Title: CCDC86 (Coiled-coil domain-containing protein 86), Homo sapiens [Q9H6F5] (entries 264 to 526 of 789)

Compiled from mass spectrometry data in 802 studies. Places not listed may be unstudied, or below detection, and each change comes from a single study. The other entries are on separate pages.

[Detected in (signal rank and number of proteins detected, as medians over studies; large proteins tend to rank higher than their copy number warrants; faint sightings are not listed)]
* foreskin fibroblasts  #2700 of 7200 (1 study)
* OCI-AML5 cells  #2400 of 5900 (1 study)
* germinal vesicle oocytes  #2500 of 6000 (1 study)
* H441 cells  #2800 of 7600 (3 studies, 910 to 4400)
* 143B cells  #2100 of 4500 (1 study)
* NCI-H23 cells  #2500 of 6100 (2 studies, 2400 to 2500)
* skin fibroblasts  #2600 of 6800 (2 studies, 2200 to 3000)
* SH-SY5Y cells  #2800 of 7500 (11 studies, middle half 2000 to 3100)
* A1847 cells  #2100 of 4400 (1 study)
* UT-7 cells  #2500 of 5900 (1 study)
* H4 neuroglioma cells  #1900 of 3500 (1 study)
* ACH-3P cells  #1600 of 2600 (1 study)
* SCC61 cells  #1900 of 3300 (1 study)
* SKOV3-IP1 cells  #2600 of 6300 (1 study)
* lentoid bodies  #3100 of 8700 (1 study)
* CD8+ CAR-T cells  #2600 of 6400 (1 study)
* HBEC3-KT cells  #2200 of 4600 (1 study)
* SET-2 cells  #2500 of 5900 (1 study)
* A2780 cells  #2900 of 7600 (2 studies)
* limbal epithelial stem cells  #2100 of 4100 (1 study)
* MRC-5 cells  #2300 of 4700 (2 studies, 1800 to 2800)
* HEL92.1.7 cells  #2500 of 5800 (1 study)
* A549 cells (Homo sapiens with Influenza B virus)  #2400 of 5300 (1 study)
* VL-17A cells  #2600 of 6100 (1 study)
* brain endothelial cells  #3100 of 8500 (1 study)
* LNCaP cells  #2400 of 5000 (8 studies, middle half 1300 to 3000)
* U937 cells  #2600 of 5800 (5 studies, 1200 to 3000)
* Ramos cells  #2200 of 4500 (5 studies, 1300 to 3000)
* hepatic stellate cells  #2700 of 6400 (1 study)
* iPSC-derived microglia  #2700 of 6500 (1 study)
* LM2 cells  #2900 of 7400 (1 study)
* RCC4 cells  #2700 of 6300 (1 study)
* leukemic stem/progenitor cells  #3000 of 7800 (1 study)
* LS174T cells  #2300 of 4700 (2 studies, 1700 to 3000)
* Huh7 xenograft tumor (Homo sapiens with Mus musculus)  #2200 of 4400 (1 study)
* OPM-2 cells  #3100 of 8100 (1 study)
* H1792 cells  #1800 of 2900 (1 study)
* THP-1 cells  #2700 of 6000 (11 studies, middle half 2300 to 3300)
* MDA-MB-231-LM2 cells  #2600 of 5600 (1 study)
* luminal progenitor cells  #2600 of 5800 (1 study)
* HEK293A cells  #2300 of 4400 (1 study)
* keratinocytes  #2200 of 4200 (3 studies, 2000 to 2700)
* BEAS-2B cells  #2500 of 5100 (2 studies, 1700 to 3200)
* RS4;11 cells  #2600 of 5800 (1 study)
* KM12SM cells  #2800 of 6700 (1 study)
* LS1034 cells  #3100 of 7900 (1 study)
* T cells  #2300 of 4600 (4 studies, 440 to 2900)
* OCI-AML3 cells  #2300 of 4300 (3 studies, 1100 to 2600)
* THP-1 macrophages (Homo sapiens with Vaccinia virus)  #3000 of 7200 (1 study)
* ChiPS4 cells  #2200 of 3900 (1 study)
* HEK293T cells (Homo sapiens with Severe acute respiratory syndrome coronavirus 2)  #2500 of 5200 (1 study)
* NCI-H1650 cells  #2000 of 3300 (1 study)
* kidney endothelial cells  #3300 of 8500 (1 study)
* HUVEC  #3100 of 7500 (4 studies, 1400 to 3900)
* DU145 cells  #2800 of 6200 (2 studies, 2200 to 3400)
* Ewing sarcoma xenograft tumors (Homo sapiens with Mus musculus)  #2700 of 5600 (1 study)
* HPAC cells  #2800 of 6100 (1 study)
* metastatic pancreatic ductal adenocarcinoma tumor  #3000 of 7000 (1 study)
* Caki-1 cells  #2100 of 3400 (1 study)
* H1944 cells  #1900 of 2700 (1 study)
* C3A cells  #2100 of 3400 (1 study)
* HFFF2 cells (Homo sapiens with Human betaherpesvirus 5)  #3000 of 6800 (1 study)
* MM6 cells  #2800 of 5900 (1 study)
* GP2d cells  #2900 of 6200 (1 study)
* umbilical vein endothelial cells  #2800 of 5900 (3 studies, 2300 to 3800)
* lung endothelial cells  #3400 of 8500 (1 study)
* AML cells  #2800 of 5800 (4 studies, 2600 to 3000)
* mobilized peripheral blood CD34+ cells  #3400 of 8300 (1 study)
* telencephalic organoids  #2800 of 5900 (1 study)
* Ishikawa cells  #3100 of 6800 (1 study)
* ARPE-19 cells  #3000 of 6600 (2 studies, 2600 to 3400)
* brainstem organoids  #2000 of 3000 (1 study)
* cultured breast cell line  #3100 of 6900 (1 study)
* U1 cells (Homo sapiens with Human immunodeficiency virus 1)  #3000 of 6400 (1 study)
* P12-ICHIKAWA cells  #2100 of 3300 (1 study)
* TEX cells  #3100 of 6800 (1 study)
* KM12C cells  #3100 of 6800 (1 study)
* AML blasts  #2800 of 5800 (2 studies, 2700 to 3000)
* NT2-D1 cells  #2600 of 4800 (1 study)
* pericytes  #3000 of 6500 (1 study)
* T24 cells  #2900 of 5700 (3 studies, 1600 to 3200)
* NCI-H2030 cells  #2800 of 5600 (2 studies, 2500 to 3200)
* stem cell-derived cerebral organoids  #2800 of 5600 (1 study)
* H226 cells  #2100 of 3100 (1 study)
* Mono-Mac-6 cells  #2900 of 6000 (1 study)
* THP-1 cells (Homo sapiens with Semliki Forest virus)  #2700 of 4900 (1 study)
* DLD-1 cells  #2400 of 3800 (9 studies, middle half 1500 to 2700)
* U251 cells  #3100 of 6600 (2 studies, 2500 to 3700)
* HFFF-TERT fibroblasts (Homo sapiens with human cytomegalovirus)  #3300 of 7300 (1 study)
* MOLM-13 cells  #2900 of 5800 (3 studies, 2600 to 3000)
* HMy2.C1R cells  #3400 of 7700 (1 study)
* ECRF24 cells  #2200 of 3300 (1 study)
* SUP-T1 cells  #2200 of 3100 (1 study)
* iPSC-derived astrocytes  #3200 of 6900 (2 studies, 2500 to 3900)
* acute myeloid leukemia cells  #2500 of 4300 (1 study)
* ML-2 cells  #3000 of 5800 (1 study)
* THP-1 macrophages  #2900 of 5500 (6 studies, 2500 to 3900)
* glioblastoma cells  #3600 of 8700 (2 studies, 1800 to 5500)
* BJ-5ta cells  #3100 of 6400 (1 study)
* SK-N-SH cells (Homo sapiens with Severe acute respiratory syndrome coronavirus 2)  #2700 of 4600 (1 study)
* MV4-11 cells  #3500 of 7700 (2 studies, 3100 to 3800)
* HK-2 cells (Homo sapiens with Severe acute respiratory syndrome coronavirus 2)  #2600 of 4300 (1 study)
* mammary epithelial and breast cancer cell lines  #2600 of 4300 (1 study)
* Merkel cell carcinoma xenograft tumor (Homo sapiens with Mus musculus)  #4100 of 11000 (1 study)
* double-positive cells  #3000 of 5800 (1 study)
* HFFF2 cells  #3300 of 6700 (1 study)
* Expi293F cells  #2300 of 3400 (1 study)
* PEER cells  #2300 of 3400 (1 study)
* osteoblasts  #3400 of 7100 (1 study)
* aortic endothelial cells  #3700 of 8600 (1 study)
* prostate cancer organoids  #3400 of 7100 (1 study)
* iPSC-derived neurons  #3000 of 5700 (2 studies, 1600 to 4500)
* HepAD38 cells  #2700 of 4400 (1 study)
* PL-21 cells  #3100 of 5700 (1 study)
* iPSC-derived astrocytes (Homo sapiens with JC polyomavirus)  #3500 of 7600 (1 study)
* aortic smooth muscle cells  #2900 of 5300 (1 study)
* Capan-2 cells  #2800 of 4900 (1 study)
* iPSC-derived cardiomyocytes  #3800 of 8800 (2 studies, 3000 to 4600)
* CD4+CCR6+ T cells  #2900 of 5000 (1 study)
* BT-474 cells  #3200 of 6100 (3 studies, 2700 to 3300)
* neurons  #3100 of 5800 (1 study)
* bladder cancer cell lines  #2800 of 4900 (1 study)
* fibroblasts (Homo sapiens with Murine respirovirus)  #3500 of 7300 (1 study)
* IMR-90 cells  #3500 of 7500 (1 study)
* peripheral blood mononuclear cells  #3200 of 6100 (2 studies, 2900 to 3500)
* breast tumor  #3100 of 5700 (2 studies, 2900 to 3300)
* colorectal adenoma  #3000 of 5200 (2 studies, 2700 to 3200)
* EOL-1 cells  #3200 of 5900 (1 study)
* iPSC-derived neuronal cells  #3600 of 7600 (1 study)
* pancreatic cancer cell lines  #2500 of 3500 (1 study)
* HPNE cells  #2900 of 4900 (1 study)
* astrocytes (Homo sapiens with Human immunodeficiency virus 1 with Severe acute respiratory syndrome coronavirus 2)  #3100 of 5600 (1 study)
* CD34+ bone marrow cells  #2700 of 4100 (1 study)
* tumor pericytes  #3200 of 5600 (1 study)
* peripheral blood leukocytes  #2700 of 4100 (1 study)
* microglia  #3600 of 7200 (1 study)
* SCC13 cells  #2800 of 4400 (1 study)
* C-28/I2 cells  #2600 of 3800 (1 study)
* esophagus  #3300 of 5900 (2 studies, 3200 to 3400)
* astrocytes (Homo sapiens with Severe acute respiratory syndrome coronavirus 2)  #3200 of 5600 (1 study)
* OECM-1 cells  #3600 of 6700 (1 study)
* ovarian carcinoma  #2900 of 4400 (1 study)
* HPAF-II cells  #3100 of 4900 (1 study)
* oral squamous cell carcinoma  #3000 of 4600 (1 study)
* lymphoma cell lines  #4200 of 9100 (1 study)
* cerebral organoids  #3300 of 5700 (2 studies, 3200 to 3500)
* PNT1A cells  #3200 of 5300 (1 study)
* astrocytes  #3300 of 5600 (1 study)
* endothelial colony forming cells  #4100 of 8300 (1 study)
* bronchial epithelial cells  #3300 of 5500 (1 study)
* NCI-H660 cells  #4400 of 9500 (1 study)
* ME-1 cells  #3400 of 5800 (1 study)
* SW1463 cells  #4200 of 8600 (1 study)
* cervical squamous cell carcinoma cells  #3600 of 6300 (1 study)
* adrenal gland  #3800 of 6900 (2 studies, 3500 to 4000)
* colon  #3500 of 5800 (2 studies, 2800 to 4200)
* peripheral blood leukemia cells  #3500 of 5600 (3 studies, 3300 to 3500)
* N/TERT keratinocytes  #3200 of 4700 (1 study)
* blood outgrowth endothelial cells  #4200 of 8300 (1 study)
* liver endothelial cells  #4300 of 8400 (1 study)
* cardiac endothelial cells  #4300 of 8400 (1 study)
* NB1 cells  #4300 of 8300 (2 studies, 3800 to 4800)
* memory T cells  #3500 of 5500 (1 study)
* bronchial epithelial cells (Homo sapiens with Severe acute respiratory syndrome coronavirus 2)  #3400 of 5400 (1 study)
* skin tumor  #3800 of 6500 (1 study)
* COR-L24 cells  #4300 of 8500 (1 study)
* enteroids  #3800 of 6300 (1 study)
* coronary artery endothelial cells  #3300 of 4800 (2 studies)
* pancreas  #3800 of 6300 (2 studies, 3200 to 4300)
* H4 cells  #3400 of 5100 (1 study)
* iPSC-derived cardiac cells  #4000 of 6800 (1 study)
* melanoma  #4100 of 7400 (2 studies, 3400 to 4900)
* hepatocytes  #3500 of 5200 (2 studies, 3400 to 3500)
* peripheral blood AML blasts  #3600 of 5500 (1 study)
* tonsil  #3400 of 5000 (1 study)
* HFF-1 cells  #4100 of 7200 (2 studies, 3200 to 5000)
* A549-ACE2 cells (Homo sapiens with Severe acute respiratory syndrome-related coronavirus)  #3700 of 5700 (1 study)
* bronchial epithelial cells (Homo sapiens with Severe acute respiratory syndrome-related coronavirus)  #3600 of 5400 (1 study)
* VCaP cells  #4200 of 7100 (1 study)
* jejunal enteroids  #4100 of 6700 (1 study)
* colorectal tumor  #5000 of 10000 (1 study)
* naive T cells  #3700 of 5400 (1 study)
* cholangiocytes  #4400 of 7500 (1 study)
* induced neurons  #4500 of 7600 (3 studies, 2400 to 4500)
* iPSC-derived neural cells  #4700 of 8300 (1 study)
* fibroblasts (Homo sapiens with human cytomegalovirus)  #4200 of 6600 (1 study)
* dermal fibroblasts  #4200 of 6400 (3 studies, 2400 to 4400)
* LX-2 cells  #4600 of 7300 (2 studies, 4400 to 4700)
* ovarian tumor  #4900 of 8100 (2 studies, 4300 to 5500)
* transplanted colon organoids  #4400 of 6700 (1 study)
* lung tumor  #4600 of 6800 (2 studies, 4300 to 4900)
* articular chondrocytes  #4900 of 7200 (1 study)
* synovial membrane  #4800 of 7000 (1 study)
* placenta barrier model  #4900 of 7000 (1 study)
* retinal pigment epithelium  #5000 of 7100 (1 study)
* medulloblastoma  #5600 of 8200 (1 study)
* medulloblastoma tumor  #5700 of 8300 (1 study)
* head and neck squamous cell carcinoma tumor  #6100 of 9200 (1 study)

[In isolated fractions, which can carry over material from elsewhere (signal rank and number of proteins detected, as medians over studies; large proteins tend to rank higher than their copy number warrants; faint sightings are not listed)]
* HCT116 cells, nucleoli  #52 of 970 (1 study)
* Huh7 cells, nucleus  #320 of 4200 (1 study)
* Huh7 cells, polysomes (Homo sapiens with Poliovirus)  #160 of 990 (1 study)
* coronary artery endothelial cells, nucleus  #230 of 1200 (1 study)
* U2OS cells, chromatin  #450 of 4400 (2 studies)
* Huh7 cells, polysomes  #220 of 990 (1 study)
* Huh7 cells, polysomes (Homo sapiens with Dengue virus)  #210 of 880 (1 study)
* H1299 cells, nuclear inclusions  #420 of 3300 (1 study)
* HEK293 cells, Sarkosyl-soluble fraction  #440 of 3300 (1 study)
* Huh7 cells, polysomes (Homo sapiens with Zika virus)  #280 of 960 (1 study)
* HCT116 cells, nucleus  #450 of 2500 (2 studies, 440 to 450)
* HEK293F cells, nucleus  #690 of 5100 (1 study)
* MDA-MB-231 cells, nucleus  #660 of 4600 (1 study)
* RPE1 cells, chromatin  #680 of 4600 (1 study)
* HEK293T cells, microsomes  #860 of 6400 (1 study)
* SU-DHL-5 cells, chromatin  #700 of 3400 (1 study)
* RPE1 cells, DNA-protein cross-links  #600 of 2200 (1 study)
* HEK293 cells, chromatin  #890 of 4500 (1 study)
* foreskin fibroblasts, nucleus  #930 of 4500 (1 study)
* Huh7 cells, cytoplasm  #1100 of 5700 (1 study)
* SW480 cells, culture medium  #1100 of 5100 (1 study)
* KBM-7 cells, chromatin  #890 of 3200 (1 study)
* colorectal cancer cell lines, culture medium  #1100 of 4100 (1 study)
* fibroblasts, nucleus (Homo sapiens with Murine respirovirus)  #1600 of 6600 (1 study)
* fibroblasts, nucleus  #1600 of 6600 (1 study)
* BLaER1 cells, chromatin  #1400 of 4800 (1 study)
* glioblastoma cells, mitochondria-associated membranes  #2100 of 7500 (1 study)

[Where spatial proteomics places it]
* nucleus  U2OS cells, NCI-H1568 cells, NCI-H1975 cells, NCI-H2009 cells, NCI-H727 cells, Flp-In 293 cells, THP-1 cells, CFBE41o- cells
* nucleus, including nucleolus  HCC827 cells, MCF7 cells, NCI-H322 cells, U251 cells

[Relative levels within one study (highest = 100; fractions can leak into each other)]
* HCC1937 cells 100, BT-549 cells 74, SK-BR-3 cells 70, HCC1569 cells 66, down to HCC70 cells 47
* CAL-51 cells 100, HCC38 cells 92, T47D cells 82, MCF7 cells 81, down to HCC1419 cells 48
* RKO cells 100, HT-29 cells 72, induced pluripotent stem cells 49
* embryonic stem cells 100, foreskin fibroblasts 62, embryoid bodies 52
* PLB-985 cells 100, NB4 cells 92, KG-1a cells 80, KG-1 cells 74, down to MM1 cells 29
* TT cells 100, KYSE-270 cells 92, SU.86.86 cells 90, COR-L24 cells 23
* Jurkat cells 100, HEK293T cells 90, CAL-33 cells 66, SK-N-AS cells 42
* HCT116 cells 100, HEK293T cells 82, U2OS cells 62, RPE1 cells 51
* Huh7 cells 100, HLE cells 87, HLF cells 81, PH5CH hepatocytes 77, down to SNU-387 cells 16
* LPS141 cells 100, Jurkat cells 97, BLM cells 91, SK-MEL-147 cells 87, down to MCF7 cells 47
* MIA PaCa-2 cells 100, PANC-1 cells 89, AsPC-1 cells 60, Panc 10.05 cells 51, down to HPAC cells 36
* Huh7 cells 100, HLE cells 86, HLF cells 80, PH5CH cells 76, down to SNU-387 cells 16
* fractions of neural stem cells: nucleus 100, whole 33, cytosol 25
* K562 cells 100, MOLM-16 cells 58, NOMO-1 cells 37
* fractions of HEK293T cells: microsomes 100, REEP5-positive ER membrane vesicles 41, whole 25

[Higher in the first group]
* human A1847 ovarian cancer cells; dBET6-resistant vs parental: 1.7-fold (n=4)
* human A1847 ovarian cancer cells; thalidomide-degrader-resistant vs parental: 1.7-fold (n=4)
* BRAF-inhibitor-resistant human A375R melanoma cells selected with PLX4032; CR-1-31-B (10 nM, 36 h) vs DMSO: 1.6-fold (n=4)
* primary B cells isolated from human peripheral blood and cultured; EBV infection (2 days) vs uninfected: 1.7-fold (n=3)
* primary normal human bronchial epithelial cells (NHBE) grown in culture; DZNep vs vehicle, mock-infected: 1.7-fold (n=6)
* primary normal human bronchial epithelial cells (NHBE) grown in culture; DZNep vs vehicle, SARS-CoV-2 infected: 1.7-fold (n=6)
* human Caco-2 cells; TNFa-mix vs untreated: 3.9-fold (n=6)
* human HCT116 colon cancer cells; 40 µM berberine vs DMSO control: 2.3-fold (n=3, technical repeats)
* human HEK293T cells; cPDS vs untreated: 1.6-fold (n=5)
* human HMC3 microglial cells; narciclasine (24 h) vs DMSO: 2-fold (n=3)
* human HT-1080 cells; NCGC-6782 (1 µM, 24 h) vs DMSO: 1.6-fold (n=4)
* human HT-29 colorectal adenocarcinoma cells; 50 µM mitragynine (24 h) vs DMSO vehicle: 1.8-fold (n=5)
* human Huh7 hepatoma cells; MERS-CoV infection (24 h) vs mock: 1.4-fold (n=3)
* human induced pluripotent stem cells 201B7 vs human dermal fibroblasts HDF1388 in culture; iPSC 201B7 vs parental dermal fibroblasts: 3.1-fold (n=3)
* human induced pluripotent stem cells differentiated into keratinocytes in culture; passage 0 vs day 17 of differentiation: 2.1-fold (n=5)
* human K029A melanoma cells; chronic BRAF-inhibitor resistant vs parental, both DMSO-treated: 1.3-fold (n=3)
* human K029A melanoma cells; pitavastatin plus GGPP vs pitavastatin alone, in BRAF-inhibitor resistant cells: 1.3-fold (n=3)
* primary non-small cell lung tumours from patients; squamous cell carcinoma vs adenocarcinoma: 1.8-fold (n=24)
* IL-2 expanded human MAIT cells isolated from blood and cultured; stimulation (anti-CD3/CD28, IL-12, IL-18, 18 h) vs IL-2 only: 2.3-fold (n=4)
* human MCF7 breast cancer cells; tamoxifen-resistant (TAMR) vs parental, both serum-starved and unstimulated: 1.7-fold (n=3)
* human MDA-MB-231 breast cancer cells; WEHI-092 (10 µM, 24 h) vs DMSO: 1.6-fold (n=5)